SDC4 – Syndecan-4, Homo sapiens (entries 1 to 284 of 568)

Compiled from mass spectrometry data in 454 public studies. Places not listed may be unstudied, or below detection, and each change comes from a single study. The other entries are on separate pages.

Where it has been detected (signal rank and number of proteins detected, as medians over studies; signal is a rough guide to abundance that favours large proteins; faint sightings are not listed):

breast milk	no. 88 of 270 (2 studies, 35 to 140)
urine	no. 310 of 1500 (9 studies, middle half 170 to 470)
pancreatic cancer cell lines	no. 650 of 3500 (1 study)
primary hepatocytes	no. 1000 of 5400 (2 studies, 360 to 1600)
aqueous humor	no. 530 of 1500 (2 studies, 500 to 550)
SNU-C5 cells (Homo sapiens with Escherichia coli)	no. 1400 of 9100 (1 study)
sweat	no. 440 of 920 (2 studies, 440 to 450)
N/TERT-1 keratinocytes	no. 1200 of 6900 (1 study)
H441 cells	no. 1300 of 7600 (3 studies, 1200 to 2900)
HK-2 cells (Homo sapiens with Severe acute respiratory syndrome coronavirus 2)	no. 1100 of 4300 (1 study)
1321N1 cells	no. 1900 of 11000 (1 study)
SCC61 cells	no. 1100 of 3300 (1 study)
HGEK-16 gingival keratinocytes (Homo sapiens with Aggregatibacter actinomycetemcomitans)	no. 1100 of 3300 (1 study)
HGEK-16 gingival keratinocytes (Homo sapiens with Aggregatibacter aphrophilus)	no. 1100 of 3300 (1 study)
H1975 cells	no. 1100 of 3000 (1 study)
SNU-387 cells	no. 1600 of 6300 (2 studies, 1500 to 1700)
tear fluid	no. 1100 of 3100 (4 studies, 430 to 2000)
HGEK-16 gingival keratinocytes	no. 1200 of 3100 (1 study)
embryoid bodies	no. 1400 of 4700 (1 study)
HGEK-16 gingival keratinocytes (Homo sapiens with Aggregatibacter aphrophilus with Aggregatibacter actinomycetemcomitans)	no. 1200 of 3300 (1 study)
liver metastasis	no. 1800 of 7000 (1 study)
mammary xenograft tumor (Homo sapiens with Mus musculus)	no. 2000 of 8100 (1 study)
SNU-C5 cells	no. 2000 of 8000 (1 study)
urothelial tumor cells	no. 1400 of 3700 (1 study)
alveolar type 2 epithelial cells	no. 1200 of 2600 (1 study)
osteoblasts	no. 1900 of 7100 (1 study)
podocytes	no. 1300 of 2900 (1 study)
K029A cells	no. 1900 of 6300 (1 study)
liver spheroids	no. 1800 of 5900 (1 study)
trophectoderm-like cells	no. 2300 of 8600 (1 study)
bile	no. 1100 of 2000 (2 studies, 950 to 1200)
synovial fibroblasts	no. 1200 of 2200 (1 study)
HSC-6 cells	no. 1400 of 3200 (1 study)
SNU-423 cells	no. 2000 of 6600 (1 study)
urothelial tumoroids	no. 1600 of 3800 (1 study)
MCF10A cells	no. 2200 of 7300 (4 studies, 760 to 3900)
MKN45 cells	no. 1300 of 2400 (1 study)
gastric cancer cell lines	no. 2200 of 7500 (1 study)
Huh7 cells	no. 2300 of 7800 (6 studies, 930 to 4000)
JSQ-3 cells	no. 1500 of 3300 (1 study)
proximal tubular epithelial cells	no. 2100 of 6400 (1 study)
hESC-derived organoids	no. 2300 of 7200 (1 study)
NCI-H1650 cells	no. 1600 of 3300 (1 study)
kidney cortex	no. 1900 of 4600 (2 studies)
HaCaT cells	no. 2500 of 8400 (3 studies, 2300 to 5200)
Calu-3 cells	no. 2400 of 7400 (2 studies, 1100 to 3700)
A375R cells	no. 2100 of 5600 (1 study)
foreskin fibroblasts	no. 2400 of 7200 (1 study)
Caki-1 cells	no. 1600 of 3400 (1 study)
olfactory mucosa	no. 1600 of 3300 (1 study)
H226 cells	no. 1600 of 3100 (1 study)
SQ20B cells	no. 1600 of 3200 (1 study)
CuFi-5 cells	no. 1800 of 3700 (1 study)
blood platelets	no. 1800 of 3700 (2 studies, 1200 to 2300)
kidney tubulointerstitium	no. 2400 of 6800 (1 study)
bronchial epithelial cells	no. 1800 of 3600 (2 studies, 1000 to 2600)
TIG-3 cells	no. 2500 of 6700 (1 study)
skin fibroblasts	no. 2400 of 6500 (2 studies, 2000 to 2900)
hepatocytes	no. 2200 of 5200 (1 study)
DU145 cells	no. 2400 of 6200 (2 studies, 1900 to 2900)
hepatocyte spheroids	no. 1800 of 3400 (2 studies, 1600 to 2000)
SCC13 cells	no. 2000 of 4400 (1 study)
giant cell tumor of bone cells	no. 2600 of 7000 (1 study)
KM12 cells	no. 2600 of 6700 (1 study)
platelets	no. 1900 of 3500 (3 studies, 1900 to 2300)
placenta barrier model	no. 2600 of 7000 (1 study)
ERα-CALUX cells	no. 2200 of 4700 (1 study)
Huh7 cells (Homo sapiens with SARS coronavirus)	no. 2600 of 6500 (1 study)
HMC3 cells	no. 2900 of 8100 (2 studies, 2500 to 3300)
ovarian clear cell carcinoma cells	no. 2500 of 6100 (1 study)
MDA-MB-231 cells	no. 2500 of 6200 (13 studies, middle half 1800 to 3700)
HCT-15 cells	no. 2500 of 5900 (2 studies, 1800 to 3200)
cholangiocytes	no. 2800 of 7500 (1 study)
hTERT RPE-1 cells	no. 2900 of 7800 (2 studies, 1900 to 3900)
OE33 cells	no. 2400 of 5500 (1 study)
H1299 cells	no. 2900 of 7500 (2 studies, 2800 to 3000)
cardiac organoids	no. 1900 of 3400 (1 study)
kidney organoids	no. 2000 of 3500 (1 study)
bone marrow mesenchymal stem cells	no. 2800 of 7100 (1 study)
Caco-2 cells	no. 2600 of 6300 (2 studies, 2100 to 3200)
PEO1 cells	no. 2600 of 6300 (1 study)
RCC4 cells	no. 2700 of 6300 (1 study)
kidney tubules	no. 2400 of 5000 (1 study)
AC16 cells	no. 2700 of 6500 (2 studies, 2100 to 3300)
skin	no. 2500 of 5300 (2 studies, 1300 to 3700)
3D bone model	no. 2000 of 3300 (1 study)
HepG2 cells	no. 3100 of 7900 (10 studies, middle half 2300 to 3400)
Hep3B2.1-7 cells	no. 2800 of 6600 (1 study)
nasal epithelium ALI culture	no. 2300 of 4300 (1 study)
NCI-H1568 cells	no. 2900 of 7200 (1 study)
OECM-1 cells	no. 2800 of 6700 (1 study)
PL45 cells	no. 1700 of 2500 (1 study)
COR-L24 cells	no. 3200 of 8500 (1 study)
SU.86.86 cells	no. 3100 of 7900 (1 study)
iPSC-derived astrocytes	no. 2900 of 6800 (3 studies, 2500 to 2900)
HBEC3-KT cells	no. 2400 of 4600 (1 study)
kidney	no. 2400 of 4500 (3 studies, 1300 to 3000)
SW1990 cells	no. 3000 of 7000 (1 study)
jejunal enteroids	no. 3000 of 6700 (1 study)
HFF-1 cells	no. 3100 of 7200 (2 studies, 2900 to 3200)
IMR-90 cells	no. 3100 of 7500 (1 study)
induced hepatocytes	no. 2800 of 5900 (1 study)
intestinal organoid monolayers (Homo sapiens with microbial community)	no. 2900 of 6300 (1 study)
gingival fibroblasts (Homo sapiens with Human alphaherpesvirus 1)	no. 2600 of 5200 (1 study)
bronchial epithelial cells (Homo sapiens with Severe acute respiratory syndrome coronavirus 2)	no. 2700 of 5400 (1 study)
1BR3-hTERT cells	no. 3200 of 7400 (1 study)
CD8+ T cell clones	no. 2000 of 2800 (1 study)
BeWo b30 cells	no. 2400 of 4000 (1 study)
keratinocytes	no. 2500 of 4600 (2 studies, 2300 to 2700)
Hs 578T cells	no. 2800 of 5800 (1 study)
low-grade serous ovarian cancer cells	no. 2200 of 3400 (1 study)
Flp-In T-REx 293 cells	no. 3400 of 8300 (1 study)
breast	no. 3200 of 7300 (1 study)
olfactory bulb	no. 2200 of 3300 (1 study)
colon goblet cells	no. 3100 of 6800 (1 study)
U2OS cells	no. 3100 of 6600 (7 studies, 1100 to 3400)
JHOC-5 cells	no. 3200 of 6900 (2 studies, 2900 to 3400)
SeAx cells	no. 2300 of 3500 (1 study)
DKFZ-BT66 cells	no. 2900 of 5700 (1 study)
dermal fibroblasts	no. 3000 of 5800 (4 studies, 1100 to 4300)
DLD-1 cells	no. 3800 of 9300 (2 studies, 2400 to 5200)
A431 cells	no. 3100 of 6200 (2 studies, 3000 to 3100)
choroid plexus organoids	no. 3100 of 6300 (1 study)
MCF-7 cells	no. 3400 of 7300 (10 studies, middle half 2700 to 3900)
peripheral blood mononuclear cells	no. 3200 of 6500 (2 studies, 2300 to 4000)
HT-1080 cells	no. 3600 of 8500 (2 studies, 2700 to 4500)
EGI-1 cells	no. 3000 of 5800 (1 study)
honeycomb cyst airway	no. 2400 of 3500 (1 study)
naive pluripotent stem cells	no. 2600 of 4300 (1 study)
LS1034 cells	no. 3500 of 7900 (1 study)
SK-OV-3 cells	no. 2800 of 4900 (1 study)
HCT116 cells	no. 3400 of 7000 (12 studies, middle half 3000 to 3800)
HPAC cells	no. 3200 of 6100 (1 study)
SiHa cells (Homo sapiens with Human papillomavirus type 16)	no. 2600 of 3900 (1 study)
SW480 cells	no. 3600 of 7700 (4 studies, 2200 to 5600)
GP2d cells	no. 3400 of 6700 (1 study)
LX-2 cells	no. 3600 of 7300 (2 studies, 2600 to 4500)
SK-N-SH cells (Homo sapiens with Severe acute respiratory syndrome coronavirus 2)	no. 2800 of 4600 (1 study)
tonsil	no. 3000 of 5000 (1 study)
colon	no. 3100 of 5600 (2 studies, 2600 to 3700)
iPSC-derived midbrain progenitor cells	no. 3400 of 6700 (1 study)
BT-20 cells	no. 3800 of 8100 (1 study)
pancreatic duct-like organoids	no. 2600 of 3900 (1 study)
OVSAHO cells	no. 3000 of 5000 (1 study)
PANC-1 cells	no. 3600 of 7200 (2 studies, 3100 to 4100)
A1847 cells	no. 2800 of 4400 (1 study)
EA.hy926 cells	no. 3800 of 7900 (2 studies, 3700 to 3900)
brainstem	no. 2700 of 4000 (1 study)
SaOS-2 cells	no. 3100 of 5400 (2 studies, 1400 to 4900)
KM12L4a cells	no. 3200 of 5600 (1 study)
mesangial cells	no. 3500 of 6800 (1 study)
bronchial epithelial cells (Homo sapiens with Severe acute respiratory syndrome-related coronavirus)	no. 3200 of 5400 (1 study)
451Lu cells	no. 2700 of 4000 (1 study)
head and neck squamous cell carcinoma tumor	no. 4100 of 9200 (1 study)
Caco-2 cells (Homo sapiens with Severe acute respiratory syndrome coronavirus 2)	no. 3100 of 5200 (3 studies, 3000 to 3500)
colorectal adenoma	no. 3100 of 5200 (2 studies, 2900 to 3400)
lung	no. 3700 of 7300 (4 studies, 3000 to 4700)
HT-29 cells	no. 4000 of 8300 (4 studies, 3700 to 4300)
liver	no. 3800 of 7500 (2 studies, 3000 to 4600)
GAMG cells	no. 3700 of 7000 (2 studies, 3500 to 3800)
urothelial cells	no. 3800 of 7500 (1 study)
HUVEC	no. 3900 of 7900 (2 studies, 3600 to 4200)
nasal epithelium ALI culture (Homo sapiens with Severe acute respiratory syndrome coronavirus 2)	no. 2900 of 4300 (1 study)
A549 cells (Homo sapiens with Influenza A virus)	no. 3000 of 4600 (1 study)
SUM159PT cells	no. 3300 of 5500 (3 studies, 2800 to 3600)
LM2 cells	no. 3800 of 7400 (1 study)
urothelial cells (Homo sapiens with BK polyomavirus)	no. 3900 of 7500 (1 study)
MCF7 and T47D cells	no. 3900 of 7400 (1 study)
SKOV3-IP1 cells	no. 3600 of 6300 (1 study)
DKFZ-BT40 cells	no. 3400 of 5600 (1 study)
cultured cancer cells	no. 4100 of 8300 (1 study)
A549 cells	no. 4100 of 8100 (3 studies, 3600 to 5600)
fibroblasts	no. 3900 of 7200 (2 studies, 3200 to 4600)
ARPE-19 cells	no. 4100 of 8300 (1 study)
lung tumor	no. 3800 of 6800 (2 studies, 2800 to 4800)
NT2-D1 cells	no. 3200 of 4800 (1 study)
synovial membrane	no. 3800 of 7000 (1 study)
HaCaT cells (Homo sapiens with Human alphaherpesvirus 1)	no. 3500 of 5800 (1 study)
osteosarcoma cells	no. 3900 of 7100 (1 study)
bronchoalveolar lavage fluid	no. 3100 of 4600 (1 study)
Huh7 cells (Homo sapiens with MERS coronavirus)	no. 3800 of 6900 (1 study)
jejunal mucosa	no. 3700 of 6400 (1 study)
A375 cells	no. 4200 of 7900 (2 studies, 2800 to 5500)
OVCAR-8 cells	no. 3800 of 6600 (1 study)
iPSC-derived cardiac cells	no. 3900 of 6800 (1 study)
Panc 10.05 cells	no. 3600 of 5500 (1 study)
U-87 MG cells	no. 3600 of 5500 (2 studies, 1700 to 5400)
KYSE-270 cells	no. 4400 of 8300 (1 study)
CaOV3 cells	no. 3400 of 5000 (1 study)
induced pluripotent stem cells	no. 4300 of 7900 (6 studies, 2400 to 6100)
esophagus	no. 3800 of 6000 (1 study)
BT-549 cells	no. 4200 of 7200 (2 studies, 3600 to 4700)
embryonic stem cells	no. 4500 of 8100 (4 studies, 3200 to 5900)
SK-MEL-2 cells	no. 4000 of 6600 (1 study)
astrocytes (Homo sapiens with Human immunodeficiency virus 1 with Severe acute respiratory syndrome coronavirus 2)	no. 3700 of 5600 (1 study)
mesenchymal stem cells	no. 4100 of 6800 (1 study)
EBC-1 cells	no. 4200 of 7100 (1 study)
iPSC-derived retinal pigment epithelium	no. 4400 of 7600 (1 study)
MelJuSo cells	no. 4100 of 6700 (1 study)
HUVEC-CS cells	no. 3900 of 5900 (1 study)
HEK293 cells	no. 4500 of 8000 (2 studies, 4500 to 4600)
tumor	no. 4000 of 6200 (1 study)
Ishikawa cells	no. 4200 of 6800 (1 study)
BJ-5ta cells	no. 4100 of 6400 (1 study)
fibroblasts (Homo sapiens with Human betaherpesvirus 5)	no. 4300 of 6900 (1 study)
HEK293T cells	no. 4500 of 7600 (2 studies, 3200 to 5800)
jejunal enterocytes	no. 4100 of 6200 (1 study)
lentoid bodies	no. 4800 of 8700 (1 study)
astrocytes (Homo sapiens with Severe acute respiratory syndrome coronavirus 2)	no. 3900 of 5600 (1 study)
renal proximal tubular epithelial cells	no. 4600 of 7500 (1 study)
renal proximal tubular epithelial cells (Homo sapiens with BK polyomavirus)	no. 4600 of 7500 (1 study)
transplanted colon organoids	no. 4300 of 6700 (1 study)
MIA PaCa-2 cells	no. 4400 of 6800 (5 studies, 3100 to 5000)
retinal pigment epithelium	no. 4500 of 7100 (1 study)
Ewing sarcoma cells	no. 4600 of 7300 (1 study)
pericytes (Homo sapiens with Severe acute respiratory syndrome coronavirus 2)	no. 4300 of 6500 (1 study)
ovarian tumor	no. 4900 of 8100 (2 studies, 3900 to 5900)
colorectal tumor	no. 5400 of 10000 (1 study)
T47D cells	no. 4500 of 6900 (1 study)
Calu-3 cells (Homo sapiens with Severe acute respiratory syndrome coronavirus 2)	no. 4700 of 7400 (3 studies, 1100 to 4800)
AsPC-1 cells	no. 4500 of 6700 (1 study)
T-REx-293 cells	no. 5300 of 8900 (1 study)
patient-derived tumoroids	no. 4600 of 6600 (1 study)
LPS141 cells	no. 4600 of 6600 (1 study)
MDA-MB-468 cells	no. 6100 of 11000 (1 study)
SK-MEL-147 cells	no. 5200 of 8000 (1 study)
SW1463 cells	no. 5500 of 8600 (1 study)
CD4+ T cells	no. 5300 of 7700 (2 studies, 5100 to 5400)
BLM cells	no. 5400 of 7700 (1 study)
prefrontal cortex	no. 5800 of 8500 (1 study)
kidney tubular epithelial cells	no. 6300 of 9200 (1 study)
lymphoma cell lines	no. 6300 of 9100 (1 study)

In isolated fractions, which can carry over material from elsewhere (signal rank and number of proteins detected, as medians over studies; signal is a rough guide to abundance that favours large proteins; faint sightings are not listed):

SK-OV-3 cells, extracellular vesicles	no. 3 of 1200 (1 study)
cardiac progenitor cells, extracellular vesicles	no. 7 of 880 (1 study)
mesenchymal stromal cells, extracellular vesicles	no. 48 of 2200 (1 study)
keratinocytes, culture medium	no. 45 of 1600 (1 study)
BxPC-3 cells, culture medium	no. 65 of 2600 (1 study)
16HBE14o- cells, extracellular vesicles	no. 48 of 830 (1 study)
ARPE-19 cells, extracellular vesicles	no. 79 of 1700 (1 study)
HT-29 cells, culture medium	no. 95 of 2200 (1 study)
SW480 cells, culture medium	no. 130 of 3700 (2 studies, 48 to 210)
BxPC-3 cells, extracellular vesicles	no. 57 of 650 (1 study)
N/TERT keratinocytes, culture medium	no. 67 of 740 (1 study)
HBEC34-KT cells, culture medium	no. 94 of 1400 (1 study)
PC-9 cells, culture medium	no. 27 of 110 (1 study)
Capan-2 cells, culture medium	no. 64 of 560 (1 study)
AGS cells, extracellular vesicles (Homo sapiens with Helicobacter pylori)	no. 110 of 1600 (1 study)
hTERT-RPE1 cells, culture medium	no. 64 of 540 (1 study)
JEG-3 cells, extracellular vesicles	no. 120 of 1600 (1 study)
AGS cells, extracellular vesicles	no. 120 of 1400 (1 study)
urine, extracellular vesicles	no. 110 of 1100 (4 studies, 12 to 190)
COLO 205 cells, extracellular vesicles	no. 150 of 2100 (1 study)
COLO 205 cells, culture medium	no. 160 of 2200 (1 study)
colorectal cancer cell lines, culture medium	no. 210 of 4100 (1 study)
brain microvascular endothelial cells, extracellular vesicles (Homo sapiens with Escherichia coli)	no. 120 of 1200 (1 study)
MDA-MB-231 cells, extracellular vesicles	no. 150 of 1500 (4 studies, 9 to 220)
RL95-2 cells, extracellular vesicles	no. 150 of 1400 (1 study)
WI-26 fibroblasts, culture medium	no. 180 of 2000 (1 study)
AsPC-1 cells, culture medium	no. 150 of 1300 (1 study)
iPSC-derived cardiomyocytes, culture medium	no. 170 of 1500 (1 study)
HCT116 cells, extracellular vesicles	no. 190 of 1800 (1 study)
Caco-2 cells, extracellular vesicles	no. 190 of 1700 (1 study)
PANC-1 cells, culture medium	no. 190 of 1600 (3 studies, 130 to 290)
HT-29 cells, extracellular vesicles	no. 240 of 2300 (1 study)
colorectal cancer organoids, culture medium	no. 310 of 3700 (1 study)
ASC52telo cells, extracellular vesicles	no. 320 of 3700 (1 study)
HS-5 cells, culture medium	no. 230 of 1900 (1 study)
lung cancer cell lines, culture medium	no. 350 of 4100 (1 study)
HaCaT cells, culture medium	no. 190 of 1200 (2 studies, 160 to 220)
pancreatic cancer cell lines, culture medium	no. 300 of 2900 (2 studies, 120 to 480)
PANC-1 cells, cell surface	no. 210 of 1400 (1 study)
MIA PaCa-2 cells, culture medium	no. 300 of 2500 (3 studies, 43 to 330)
HUVEC, extracellular vesicles (Homo sapiens with Zika virus)	no. 150 of 660 (1 study)
BxPC-3 cells, extracellular vesicles (Homo sapiens with Rattus norvegicus)	no. 180 of 960 (1 study)
H1650 cells, culture medium	no. 160 of 730 (1 study)
RKO cells, culture medium	no. 290 of 2200 (1 study)
JEG-3 cells, extracellular vesicles (Homo sapiens with Zika virus)	no. 250 of 1600 (1 study)
Caco-2 cells, culture medium	no. 290 of 2200 (1 study)
KM12L4a cells, culture medium	no. 340 of 2700 (1 study)
HPDE cells, culture medium	no. 300 of 2000 (1 study)
pancreatic stellate cells, culture medium	no. 230 of 1100 (1 study)
THP-1 macrophages, culture medium	no. 240 of 1200 (2 studies, 140 to 340)
HaCaT cells, cell surface	no. 230 of 1100 (1 study)
ARPE-19 cells, early endosomes	no. 360 of 2600 (1 study)